Cefoperazone and intestinal bile acids in male mice

Male mice received the broad-spectrum cephalosporin cefoperazone for 10 days and were sampled when treatment ended. They were compared with untreated male mice. Gut bacteria convert host bile acids into deconjugated and secondary forms, and losing these bacteria changes the bile acid environment that controls Clostridioides difficile spore germination.

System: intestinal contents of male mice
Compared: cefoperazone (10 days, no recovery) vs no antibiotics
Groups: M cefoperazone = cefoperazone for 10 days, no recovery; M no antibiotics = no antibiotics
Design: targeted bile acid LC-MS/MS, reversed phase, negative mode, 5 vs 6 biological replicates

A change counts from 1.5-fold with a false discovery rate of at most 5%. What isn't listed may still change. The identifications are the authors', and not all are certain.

Of 25 compounds compared, none was higher and 9 lower in “M cefoperazone” than in “M no antibiotics”.

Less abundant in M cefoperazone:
Deoxycholic acid: 6400×, 5/5 agree; Hyodeoxycholic acid: 960×, 5/5 agree; Ursodeoxycholic acid: 780×, 5/5 agree; Omega-muricholic acid: 420×, 5/5 agree; alpha-Muricholic acid: 360×, 5/5 agree; Hyocholic acid: 220×, 5/5 agree; beta-Muricholic acid: 190×, 5/5 agree; Taurodeoxycholic acid: 59×, 5/5 agree; Lithocholic acid: 31×, 5/5 agree.

The falling compounds are all bacterial products or deconjugated forms: deoxycholic, taurodeoxycholic, hyodeoxycholic, ursodeoxycholic, omega-muricholic and lithocholic acid, together with unconjugated alpha- and beta-muricholic and hyocholic acid.